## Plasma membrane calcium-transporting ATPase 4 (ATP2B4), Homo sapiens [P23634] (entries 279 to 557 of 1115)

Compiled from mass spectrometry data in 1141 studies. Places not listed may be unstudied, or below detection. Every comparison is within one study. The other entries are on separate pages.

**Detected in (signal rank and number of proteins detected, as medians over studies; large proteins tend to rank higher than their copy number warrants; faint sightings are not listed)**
- urothelial cells (Homo sapiens with BK polyomavirus) [no. 1500 of 7500 (1 study)]
- KMS-34 cells [no. 1200 of 4700 (1 study)]
- SEM cells [no. 1600 of 8100 (1 study)]
- intestinal epithelial cell monolayers [no. 1300 of 5500 (1 study)]
- urothelial cells [no. 1500 of 7500 (1 study)]
- lung tumor [no. 1200 of 4700 (5 studies, 400 to 2400)]
- DKFZ-BT66 cells [no. 1300 of 5700 (1 study)]
- glioblastoma stem cells [no. 950 of 2900 (2 studies, 330 to 1600)]
- left ventricle myocardium [no. 920 of 2700 (1 study)]
- skeletal muscle fibers [no. 950 of 2800 (2 studies, 620 to 1300)]
- MIA PaCa-2 cells [no. 1400 of 6100 (7 studies, 560 to 2300)]
- HFFF2 cells (Homo sapiens with Human betaherpesvirus 5) [no. 1500 of 6800 (1 study)]
- NB4 cells [no. 1400 of 6000 (1 study)]
- renal proximal tubular epithelial cells (Homo sapiens with BK polyomavirus) [no. 1600 of 7500 (1 study)]
- UT-7 cells [no. 1400 of 5900 (1 study)]
- memory T cells [no. 1400 of 5500 (1 study)]
- SaOS-2 cells [no. 1500 of 7000 (1 study)]
- epithelium overlying fibroblastic foci [no. 920 of 2500 (1 study)]
- skin organoid epidermis [no. 1600 of 7100 (1 study)]
- RPE1 cells [no. 1100 of 3800 (4 studies, 770 to 1200)]
- peripheral blood AML blasts [no. 1400 of 5500 (1 study)]
- anus [no. 940 of 2600 (1 study)]
- ACH-3P cells [no. 950 of 2600 (1 study)]
- 1321N1 cells [no. 1900 of 11000 (1 study)]
- keratinocytes [no. 1200 of 4100 (6 studies, 280 to 1600)]
- CD4+CCR6+ T cells [no. 1300 of 5000 (1 study)]
- HSB-2 cells [no. 1100 of 3300 (1 study)]
- glioma stem cells [no. 1600 of 7000 (3 studies, 1300 to 3700)]
- fibroblasts (Homo sapiens with human cytomegalovirus) [no. 1500 of 6600 (1 study)]
- HPAF-II cells [no. 1300 of 4900 (1 study)]
- kidney tubulointerstitium [no. 1600 of 6800 (1 study)]
- SNU-423 cells [no. 1500 of 6600 (1 study)]
- glomeruli [no. 1200 of 4000 (2 studies, 750 to 1600)]
- GSC456 glioblastoma stem cells [no. 1600 of 7000 (1 study)]
- skull bone marrow [no. 1300 of 4300 (1 study)]
- SNU-387 cells [no. 1500 of 6300 (2 studies, 970 to 2100)]
- CCRF-CEM cells [no. 1200 of 3600 (1 study)]
- AML cells [no. 1500 of 6000 (3 studies, 1300 to 2200)]
- frontal lobe [no. 1100 of 3000 (1 study)]
- Hs 766T cells [no. 1000 of 2700 (1 study)]
- hepatic progenitor cells [no. 1100 of 3400 (1 study)]
- glomerulus [no. 840 of 1900 (3 studies, 670 to 2400)]
- Jurkat cells [no. 1600 of 6300 (16 studies, middle half 1300 to 1700)]
- medulloblastoma [no. 1700 of 7700 (2 studies, 1200 to 2200)]
- skin tumor [no. 1600 of 6500 (1 study)]
- regulatory T cells [no. 1100 of 3100 (1 study)]
- ABC-1 cells [no. 1100 of 3300 (1 study)]
- WaGa cells (Homo sapiens with Merkel cell polyomavirus) [no. 1300 of 4200 (1 study)]
- U-87 MG cells [no. 1400 of 5200 (4 studies, 160 to 1900)]
- PLB-985 cells [no. 1500 of 5900 (1 study)]
- cardiac fibroblasts [no. 1100 of 3200 (2 studies, 1000 to 1200)]
- COR-L24 cells [no. 1800 of 8500 (1 study)]
- pancreatic tumor [no. 1400 of 5100 (4 studies, 740 to 3000)]
- HUVEC [no. 1600 of 6000 (7 studies, 880 to 2100)]
- EA.hy926 cells [no. 1800 of 7900 (2 studies, 1700 to 1900)]
- THP-1 cells (Homo sapiens with Semliki Forest virus) [no. 1400 of 4900 (1 study)]
- BEAS-2B cells [no. 1500 of 5200 (2 studies, 1300 to 1600)]
- iPSC-derived microglia [no. 1700 of 6700 (2 studies, 1400 to 1900)]
- peripheral blood leukemia cells [no. 1500 of 5600 (3 studies, 1300 to 1600)]
- NCI-H929 cells [no. 1900 of 8500 (1 study)]
- pancreatic stroma [no. 1500 of 5300 (1 study)]
- AC16 cells [no. 1600 of 6500 (2 studies, 1400 to 1900)]
- SCaBER cells [no. 1500 of 5400 (1 study)]
- thyroid gland [no. 1300 of 4100 (2 studies)]
- bone marrow stromal cells [no. 1100 of 2800 (2 studies, 240 to 2000)]
- CuFi-5 cells [no. 1300 of 3700 (1 study)]
- JJN-3 cells [no. 1900 of 8400 (1 study)]
- brainstem organoids [no. 1200 of 3000 (1 study)]
- OMM2.3 cells [no. 1200 of 3300 (1 study)]
- epidermis of skin equivalent [no. 1300 of 3700 (1 study)]
- OVCAR-3 cells [no. 2000 of 8700 (2 studies, 1200 to 2700)]
- ALL-SIL cells [no. 1200 of 3300 (1 study)]
- MKL-1 cells (Homo sapiens with Merkel cell polyomavirus) [no. 1300 of 3900 (1 study)]
- lung [no. 1400 of 4000 (8 studies, middle half 740 to 1900)]
- kidney organoids [no. 1300 of 3800 (2 studies, 950 to 1700)]
- lymph node perfusate [no. 830 of 1500 (1 study)]
- Ewing sarcoma xenograft tumors (Homo sapiens with Mus musculus) [no. 1600 of 5600 (1 study)]
- SK-MEL-147 cells [no. 1900 of 8000 (1 study)]
- activated CD4+ T cells [no. 1300 of 3400 (1 study)]
- microglia [no. 1900 of 7200 (1 study)]
- 1BR3-hTERT cells [no. 1900 of 7400 (1 study)]
- SET-2 cells [no. 1700 of 5900 (1 study)]
- choroid plexus organoids [no. 1700 of 6300 (1 study)]
- thyroid [no. 970 of 1900 (1 study)]
- exocrine pancreas parenchyma [no. 1700 of 5900 (1 study)]
- 786-O cells [no. 1000 of 2200 (1 study)]
- mammary xenograft tumor (Homo sapiens with Mus musculus) [no. 2000 of 8100 (1 study)]
- BT-20 cells [no. 1700 of 6000 (2 studies, 930 to 2500)]
- blood neutrophils [no. 1400 of 4000 (6 studies, 980 to 2500)]
- bone marrow mesenchymal stem cells [no. 1700 of 5500 (2 studies, 540 to 2800)]
- MV4-11 cells [no. 1800 of 6300 (6 studies, 1000 to 3200)]
- seminal vesicle [no. 970 of 1800 (1 study)]
- HBEC3-KT cells [no. 1500 of 4600 (1 study)]
- induced regulatory T cells [no. 1300 of 3500 (1 study)]
- patient-derived tumoroids [no. 1900 of 6600 (1 study)]
- ME-1 cells [no. 1700 of 5800 (1 study)]
- pancreatic cancer cell lines [no. 1400 of 3500 (1 study)]
- PEER cells [no. 1300 of 3400 (1 study)]
- MOLM-13 cells [no. 1800 of 5800 (3 studies, 1400 to 2400)]
- alveoli [no. 860 of 1400 (1 study)]
- myoblasts (Homo sapiens with Zika virus) [no. 1300 of 3300 (1 study)]
- differentiated neural progenitor cells [no. 1800 of 5900 (1 study)]
- thrombus [no. 1100 of 2300 (1 study)]
- tonsil [no. 1400 of 3600 (2 studies, 1200 to 1600)]
- CD3+ T cells [no. 1300 of 3100 (1 study)]
- pancreatic stellate cells [no. 1200 of 2800 (2 studies, 470 to 2000)]
- myotubes [no. 1400 of 3700 (2 studies, 1400 to 1500)]
- SeAx cells [no. 1400 of 3500 (1 study)]
- myocardium [no. 1300 of 2800 (1 study)]
- esophagus [no. 1600 of 4600 (4 studies, 640 to 1900)]
- myoblasts [no. 1400 of 3400 (1 study)]
- brain microvascular endothelial cells [no. 1700 of 4900 (5 studies, 1100 to 2300)]
- KARPAS-45 cells [no. 1400 of 3400 (1 study)]
- imBMEP-A cells [no. 1400 of 3500 (1 study)]
- EOL-1 cells [no. 1800 of 5900 (1 study)]
- A375R cells [no. 1800 of 5600 (1 study)]
- soleus muscle [no. 1600 of 4700 (2 studies, 1400 to 1900)]
- RS4;11 cells [no. 1800 of 5800 (1 study)]
- MM6 cells [no. 1900 of 5900 (1 study)]
- AML blasts [no. 1800 of 5800 (2 studies, 1600 to 2100)]
- neutrophils [no. 1400 of 3200 (3 studies, 990 to 2400)]
- P12-ICHIKAWA cells [no. 1400 of 3300 (1 study)]
- induced neurons [no. 2100 of 7600 (3 studies, 1700 to 4300)]
- HEK293T cells (Homo sapiens with Severe acute respiratory syndrome coronavirus 2) [no. 1800 of 5200 (1 study)]
- embryoid bodies [no. 2100 of 7200 (1 study)]
- umbilical vein endothelial cells [no. 1900 of 5600 (4 studies, 1000 to 2400)]
- adipose tissue mast cells [no. 1400 of 3000 (1 study)]
- Mono-Mac-6 cells [no. 1900 of 6000 (1 study)]
- THP-1 cells [no. 1800 of 5100 (15 studies, middle half 1400 to 2300)]
- Expi293F cells [no. 1500 of 3400 (1 study)]
- LS180 cells [no. 2600 of 11000 (1 study)]
- BT40 cells [no. 1700 of 4600 (1 study)]
- pelvis bone marrow [no. 1900 of 5500 (1 study)]
- medulloblastoma tumor [no. 2300 of 8300 (1 study)]
- proximal colon [no. 990 of 1600 (1 study)]
- bone marrow [no. 1600 of 3800 (2 studies, 1100 to 2000)]
- HL-60 cells [no. 1900 of 5500 (4 studies, 1300 to 2500)]
- right ventricle myocardium [no. 1300 of 2600 (1 study)]
- breast tumor [no. 1700 of 4600 (5 studies, 1300 to 2500)]
- MOLT-4 cells [no. 1900 of 5600 (2 studies, 1600 to 2300)]
- monocyte-derived macrophages [no. 1900 of 5700 (7 studies, 1000 to 3900)]
- A375 cells [no. 2000 of 6000 (12 studies, middle half 1500 to 2400)]
- LNCaP cells [no. 2000 of 6100 (6 studies, 500 to 3500)]
- iPSC-derived macrophages [no. 1700 of 4500 (4 studies, 680 to 2600)]
- terminal ileum [no. 1000 of 1500 (1 study)]
- intestine [no. 1200 of 2200 (1 study)]
- Panc 10.05 cells [no. 1900 of 5500 (1 study)]
- lung microvascular endothelial cells [no. 1800 of 4600 (1 study)]
- WM239A cells [no. 2200 of 7200 (1 study)]
- placenta [no. 1300 of 2500 (1 study)]
- spleen [no. 1500 of 3200 (1 study)]
- conventional CD4+ T cells [no. 1400 of 3000 (1 study)]
- monocytes [no. 1500 of 3100 (2 studies, 1400 to 1500)]
- HT-1080 cells [no. 2400 of 8500 (2 studies, 2300 to 2600)]
- SK-N-BE(2) cells [no. 2200 of 6800 (2 studies, 1400 to 3000)]
- U937 cells [no. 2000 of 5800 (5 studies, 1500 to 2600)]
- iPSC-derived neurons [no. 2300 of 7500 (4 studies, 1900 to 4400)]
- PeTa cells [no. 1600 of 3700 (1 study)]
- T cells [no. 1600 of 3900 (6 studies, 1100 to 3100)]
- distal colon [no. 1000 of 1600 (1 study)]
- NCH82 cells [no. 1400 of 2600 (1 study)]
- melanoma [no. 2300 of 7300 (3 studies, 1100 to 2900)]
- teratoma [no. 1600 of 3400 (1 study)]
- oral squamous cell carcinoma [no. 1800 of 4600 (1 study)]
- peripheral blood mononuclear cells [no. 2100 of 6100 (4 studies, 830 to 3200)]
- SW1990 cells [no. 2200 of 7000 (1 study)]
- CD34+ bone marrow cells [no. 1700 of 4100 (1 study)]
- HEL92.1.7 cells [no. 2100 of 5800 (1 study)]
- OCI-AML3 cells [no. 1900 of 5100 (2 studies, 1600 to 2300)]
- H441 cells [no. 2400 of 7600 (3 studies, 2000 to 2400)]
- skin-derived mast cells [no. 1700 of 4100 (1 study)]
- H4 cells [no. 2000 of 5100 (1 study)]
- trophectoderm-like cells [no. 2500 of 8600 (1 study)]
- DAOY cells [no. 2100 of 5900 (2 studies, 1700 to 2500)]
- prostate [no. 1400 of 2500 (1 study)]
- colorectal tumor [no. 1700 of 4000 (5 studies, 1700 to 3300)]
- A431 cells [no. 2500 of 7900 (3 studies, 2300 to 4600)]
- iPSC-derived myoblasts [no. 2100 of 5700 (1 study)]
- peripheral blood leukocytes [no. 1800 of 4100 (1 study)]
- AMO-1 cells [no. 1700 of 3900 (2 studies, 1700 to 1800)]
- skin mast cells [no. 1500 of 2900 (1 study)]
- SD-1 cells [no. 2100 of 5700 (1 study)]
- Flp-In T-REx 293 cells [no. 2600 of 8300 (1 study)]
- neuroepithelial stem cells [no. 1600 of 3200 (1 study)]
- HaCaT cells [no. 2400 of 7100 (4 studies, 600 to 3100)]
- NCI-H1568 cells [no. 2400 of 7200 (1 study)]
- HMy2.C1R cells [no. 2500 of 7700 (1 study)]
- CD4+ T cells [no. 2500 of 7700 (2 studies, 1600 to 3400)]
- 2102Ep cells [no. 1600 of 3200 (1 study)]
- A673 cells [no. 2200 of 5900 (2 studies, 1600 to 2800)]
- MOLT-16 cells [no. 1700 of 3400 (1 study)]
- LM2 cells [no. 2500 of 7400 (1 study)]
- BeWo b30 cells [no. 1800 of 4000 (1 study)]
- skull [no. 1900 of 4200 (2 studies, 1600 to 2100)]
- HMEC-1 cells [no. 1700 of 3300 (1 study)]
- Huh7 xenograft tumor (Homo sapiens with Mus musculus) [no. 1900 of 4400 (1 study)]
- OVCAR-8 cells [no. 2300 of 6300 (2 studies, 1600 to 3000)]
- THP-1 macrophages [no. 2100 of 5200 (6 studies, 1200 to 3100)]
- kidney [no. 1900 of 4500 (3 studies, 1900 to 2400)]
- pancreas [no. 2300 of 6200 (3 studies, 1900 to 2800)]
- cartilage chondrocytes [no. 1600 of 3100 (1 study)]
- Kasumi-1 cells [no. 2200 of 5900 (1 study)]
- SK-MEL-2 cells [no. 2400 of 6600 (1 study)]
- adrenal medulla [no. 1500 of 2400 (1 study)]
- RD cells [no. 2600 of 7700 (2 studies)]
- HSMM-C3 cells [no. 1900 of 4100 (1 study)]
- skeletal muscle [no. 1800 of 3700 (6 studies, 1400 to 3000)]
- ventricular zone [no. 1500 of 2600 (1 study)]
- MDA-MB-231 cells [no. 2100 of 4900 (23 studies, middle half 1700 to 3000)]
- alveolar type 2 epithelial cells [no. 1500 of 2600 (1 study)]
- bone marrow plasma cells [no. 2300 of 5900 (1 study)]
- acute myeloid leukemia cells [no. 2000 of 4300 (1 study)]
- ileum [no. 1800 of 3500 (1 study)]
- PANC-1 cells [no. 2600 of 7200 (4 studies, 1800 to 4300)]
- iPSC-derived midbrain dopaminergic neurons [no. 2500 of 6800 (2 studies, 1100 to 3900)]
- CD8+ T cells [no. 1500 of 2500 (2 studies, 1400 to 1700)]
- melanoma tumor [no. 1600 of 2700 (1 study)]
- PL-21 cells [no. 2300 of 5700 (1 study)]
- AGS cells [no. 2200 of 5300 (3 studies, 2100 to 2800)]
- HepaRG cells [no. 1400 of 2200 (2 studies, 1400 to 1500)]
- BxPC-3 cells [no. 1800 of 3400 (2 studies)]
- cortical plate [no. 1600 of 2600 (1 study)]
- HCT116 cells [no. 2500 of 6700 (17 studies, middle half 2200 to 3200)]
- cultured breast cell line [no. 2600 of 6900 (1 study)]
- mature monocyte-derived dendritic cells [no. 1900 of 3800 (1 study)]
- NBL-S cells [no. 1900 of 3900 (1 study)]
- HMC3 cells [no. 2800 of 8100 (2 studies, 2100 to 3500)]
- MM.1S cells [no. 2300 of 5600 (6 studies, 1300 to 4600)]
- naive T cells [no. 2300 of 5400 (1 study)]
- RPMI-8226 cells [no. 2500 of 6200 (2 studies, 790 to 4200)]
- leukemic stem/progenitor cells [no. 2800 of 7800 (1 study)]
- MDA-MB-468 cells [no. 2600 of 6700 (3 studies, 2300 to 3000)]
- pelvis [no. 2300 of 5400 (1 study)]
- cervical squamous cell carcinoma cells [no. 2600 of 6300 (1 study)]
- Hep3B2.1-7 cells [no. 2600 of 6600 (1 study)]
- 451Lu cells [no. 2000 of 4000 (1 study)]
- CHLA-266 cells [no. 1700 of 2700 (1 study)]
- embryonic stem cells [no. 2800 of 7200 (5 studies, 930 to 3700)]
- HAP1 cells [no. 2700 of 7100 (7 studies, 1700 to 5000)]
- U1 cells (Homo sapiens with Human immunodeficiency virus 1) [no. 2600 of 6400 (1 study)]
- exocrine pancreas [no. 2500 of 5800 (2 studies, 2000 to 2900)]
- liver [no. 2300 of 4900 (13 studies, middle half 1900 to 2700)]
- low-grade serous ovarian carcinoma cell lines [no. 2400 of 5500 (1 study)]
- mobilized peripheral blood CD34+ cells [no. 3000 of 8300 (1 study)]
- RPTEC/TERT1 cells [no. 2100 of 4000 (1 study)]
- pancreatic duct-like organoids [no. 2400 of 5200 (2 studies, 2100 to 2700)]
- vertebra [no. 2500 of 5700 (1 study)]
- HEL cells [no. 2500 of 5500 (1 study)]
- U2OS cells [no. 2800 of 6700 (10 studies, middle half 2000 to 3100)]
- THP-1 macrophages (Homo sapiens with Vaccinia virus) [no. 2900 of 7200 (1 study)]
- ERα-CALUX cells [no. 2300 of 4700 (1 study)]
- HK-2 cells (Homo sapiens with Severe acute respiratory syndrome coronavirus 2) [no. 2200 of 4300 (1 study)]
- mature monocyte-derived dendritic cells (Homo sapiens with human herpesvirus 2) [no. 2100 of 3800 (1 study)]
- H1299 cells [no. 3000 of 7500 (2 studies, 1500 to 4400)]
- Mast97 cells [no. 3200 of 8700 (1 study)]
- hematopoietic stem cells [no. 2000 of 3500 (1 study)]
- hepatocytes [no. 2000 of 3300 (3 studies, 1900 to 2000)]
- RERF-LC-KJ cells [no. 2000 of 3300 (1 study)]
- intestinal organoid monolayers (Homo sapiens with microbial community) [no. 2800 of 6300 (1 study)]
- KBM-7 cells [no. 3000 of 7500 (1 study)]
- telencephalic organoids [no. 2700 of 5900 (1 study)]
- HEK293T cells [no. 2800 of 6300 (28 studies, middle half 1700 to 3600)]
- intracellular in epithelial cells (Pseudomonas aeruginosa with Homo sapiens) [no. 2300 of 4200 (1 study)]
- monocyte-derived mature dendritic cells [no. 2200 of 3900 (1 study)]
- pancreatic islets [no. 2400 of 4700 (3 studies, 790 to 2900)]
- SCC-25 cells [no. 2000 of 3300 (1 study)]
- SUP-T1 cells [no. 2000 of 3100 (1 study)]
- BLM cells [no. 3100 of 7700 (1 study)]
- Huh7 cells (Homo sapiens with Severe acute respiratory syndrome coronavirus 2) [no. 3100 of 7600 (1 study)]
- hepatocyte spheroids [no. 2000 of 3200 (1 study)]
- neural stem cells [no. 3200 of 8400 (2 studies, 3200 to 3300)]
- HepG2 cells [no. 3000 of 7000 (16 studies, middle half 2700 to 3100)]
- osteosarcoma cells [no. 3000 of 7100 (1 study)]
- kidney cortex [no. 2800 of 6200 (1 study)]
- HLE-B3 cells [no. 2500 of 4600 (1 study)]
- gastric cancer cell lines [no. 3200 of 7500 (1 study)]
- AC16 cells (Homo sapiens with Severe acute respiratory syndrome coronavirus 2) [no. 2400 of 4400 (1 study)]
- iPSC-derived midbrain progenitor cells [no. 3000 of 6700 (1 study)]
- SK-OV-3 cells [no. 2400 of 4400 (4 studies, 1800 to 2700)]